Cardiolipin molecular species in kidney of wild-type C57BL/6J mice

Cardiolipin is a four-chained phospholipid found almost only in the inner mitochondrial membrane, where its fatty-acid makeup is remodelled after synthesis. Kidneys were taken from adult male wild-type mice that served as controls in a study of Mieap, a p53-inducible protein involved in mitochondrial quality control. Acidic phospholipids were enriched from total lipid extracts on an anion-exchange column and cardiolipin species were measured by reversed-phase LC-MS/MS in negative mode.

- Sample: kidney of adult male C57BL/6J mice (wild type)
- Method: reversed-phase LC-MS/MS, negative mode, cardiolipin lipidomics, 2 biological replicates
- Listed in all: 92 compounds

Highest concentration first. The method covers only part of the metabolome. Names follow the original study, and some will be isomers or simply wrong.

{"rank": 1, "name": "CL 18:2_18:2_18:2_18:2"}
{"rank": 2, "name": "CL 18:1_18:2_18:2_18:2"}
{"rank": 3, "name": "CL 18:2_18:1_18:1_18:2"}
{"rank": 4, "name": "CL 18:2_18:2_18:2_20:2"}
{"rank": 5, "name": "CL 18:2_18:2_18:2_20:3"}
{"rank": 6, "name": "CL 18:1_18:2_18:2_20:2"}
{"rank": 7, "name": "CL 18:2_18:2_18:2_20:4"}
{"rank": 8, "name": "CL 16:1_18:2_18:2_18:2"}
{"rank": 9, "name": "CL 16:1_18:1_18:2_18:2"}
{"rank": 10, "name": "CL 16:0_18:1_18:2_22:6"}
{"rank": 11, "name": "CL 16:0_18:1_18:1_18:2"}
{"rank": 12, "name": "CL 16:0_18:2_18:2_22:6"}
{"rank": 13, "name": "CL 16:0_18:1_18:2_20:2"}
{"rank": 14, "name": "CL 16:0_16:0_18:1_22:6"}
{"rank": 15, "name": "CL 18:2_18:2_18:2_18:3"}
{"rank": 16, "name": "CL 16:0_18:2_18:2_20:4"}
{"rank": 17, "name": "CL 16:0_16:0_18:1_18:2"}
{"rank": 18, "name": "CL 18:2_18:2_16:1_22:6"}
{"rank": 19, "name": "CL 18:1_16:0_16:0_18:1"}
{"rank": 20, "name": "CL 16:0_16:0_18:2_22:6"}
{"rank": 21, "name": "CL 18:2_18:2_20:3_22:6"}
{"rank": 22, "name": "CL 16:0_18:2_20:2_22:6"}
{"rank": 23, "name": "CL 18:2_18:1_18:2_22:6"}
{"rank": 24, "name": "CL 18:2_18:2_18:2_22:6"}
{"rank": 25, "name": "CL 18:1_18:2_20:2_20:3"}
{"rank": 26, "name": "CL 18:1_18:2_18:2_20:1"}
{"rank": 27, "name": "CL 14:0_18:2_18:2_18:2"}
{"rank": 28, "name": "CL 16:0_18:1_18:2_22:5"}
{"rank": 29, "name": "CL 16:0_16:0_18:1_20:2"}
{"rank": 30, "name": "CL 14:0_18:1_18:2_18:2"}
{"rank": 31, "name": "CL 16:0_18:2_22:6_22:6"}
{"rank": 32, "name": "CL 18:2_18:2_22:6_22:6"}
{"rank": 33, "name": "CL 16:0_16:0_18:2_18:2"}
{"rank": 34, "name": "CL 16:0_18:2_18:2_18:2"}
{"rank": 35, "name": "CL 18:2_18:2_18:3_22:6"}
{"rank": 36, "name": "CL 16:1_18:2_22:6_22:6"}
{"rank": 37, "name": "CL 16:1_18:2_18:2_20:5"}
{"rank": 38, "name": "CL 16:0_18:0_18:2_20:2"}
{"rank": 39, "name": "CL 18:1_18:2_20:3_20:3"}
{"rank": 40, "name": "CL 16:0_18:1_18:2_20:3"}
{"rank": 41, "name": "CL 16:0_16:1_18:1_18:2"}
{"rank": 42, "name": "CL 18:2_18:2_18:2_19:1"}
{"rank": 43, "name": "CL 16:0_18:1_18:2_18:2"}
{"rank": 44, "name": "CL 16:0_16:0_16:0_18:1"}
{"rank": 45, "name": "CL 18:0_18:1_18:2_20:4"}
{"rank": 46, "name": "CL 14:0_18:2_18:2_22:6"}
{"rank": 47, "name": "CL 17:1_18:2_18:2_18:2"}
{"rank": 48, "name": "CL 16:1_18:2_18:2_18:3"}
{"rank": 49, "name": "CL 16:1_18:2_18:3_22:6"}
{"rank": 50, "name": "CL 16:0_16:0_16:0_18:2"}
{"rank": 51, "name": "CL 17:1_18:1_18:2_18:2"}
{"rank": 52, "name": "CL 18:1_18:2_20:3_22:6"}
{"rank": 53, "name": "CL 18:1_18:2_20:2_22:6"}
{"rank": 54, "name": "CL 18:2_14:0_16:0_18:1"}
{"rank": 55, "name": "CL 18:1_18:2_18:2_19:1"}
{"rank": 56, "name": "CL 16:1_18:2_20:5_22:6"}
{"rank": 57, "name": "CL 18:2_18:2_20:1_20:2"}
{"rank": 58, "name": "CL 17:1_18:1_18:2_18:1"}
{"rank": 59, "name": "CL 14:0_16:0_18:2_18:2"}
{"rank": 60, "name": "CL 14:0_16:1_18:2_22:6"}
{"rank": 61, "name": "CL 18:2_20:3_20:4_22:6"}
{"rank": 62, "name": "CL 14:0_16:1_18:2_18:2"}
{"rank": 63, "name": "CL 15:0_18:2_18:2_18:2"}
{"rank": 64, "name": "CL 18:2_18:2_20:5_22:6"}
{"rank": 65, "name": "CL 15:0_18:1_18:2_18:2"}
{"rank": 66, "name": "CL 18:2_18:2_18:2_18:4"}
{"rank": 67, "name": "CL 18:1_18:2_18:2_20:0"}
{"rank": 68, "name": "CL 16:0_17:1_18:1_18:2"}
{"rank": 69, "name": "CL 14:0_18:2_18:2_18:3"}
{"rank": 70, "name": "CL 16:0_18:1_18:2_19:1"}
{"rank": 71, "name": "CL 16:0_17:0_18:1_18:2"}
{"rank": 72, "name": "CL 18:1_16:0_18:0_18:1"}
{"rank": 73, "name": "CL 16:0_17:0_18:1_22:6"}
{"rank": 74, "name": "CL 16:1_18:2_18:4_20:4"}
{"rank": 75, "name": "CL 14:0_16:0_16:0_18:1"}
{"rank": 76, "name": "CL 18:2_20:5_22:6_22:6"}
{"rank": 77, "name": "CL 12:0_18:2_18:2_18:2"}
{"rank": 78, "name": "CL 18:2_18:4_20:4_22:6"}
{"rank": 79, "name": "CL 16:0_16:0_18:1_18:3"}
{"rank": 80, "name": "CL 18:2_14:0_16:0_16:1"}
{"rank": 81, "name": "CL 18:1_18:2_19:1_20:3"}
{"rank": 82, "name": "CL 18:2_20:2_20:3_22:6"}
{"rank": 83, "name": "CL 16:0_17:0_18:1_18:1"}
{"rank": 84, "name": "CL 15:0_18:2_18:2_20:4"}
{"rank": 85, "name": "CL 15:0_16:0_18:1_18:2"}
{"rank": 86, "name": "CL 14:0_16:0_16:0_22:6"}
{"rank": 87, "name": "CL 15:0_16:0_18:1_18:1"}
{"rank": 88, "name": "CL 16:0_16:0_16:0_16:0"}
{"rank": 89, "name": "CL 16:0_16:0_18:0_18:1"}
{"rank": 90, "name": "CL 16:1_18:2_18:4_22:6"}
{"rank": 91, "name": "CL 15:0_18:2_20:4_20:4"}
{"rank": 92, "name": "CL 18:2_20:3_22:6_22:6"}

Tetralinoleoyl cardiolipin (four 18:2 chains) is the most abundant species, followed by species that swap one or two linoleoyl chains for 18:1, 20:2 or 20:3, the typical remodelled pattern of mammalian organs. Kidney also carries a noticeable set of docosahexaenoic acid (22:6) species, such as 16:0_18:1_18:2_22:6. The order in which chains are listed does not indicate their position on the molecule.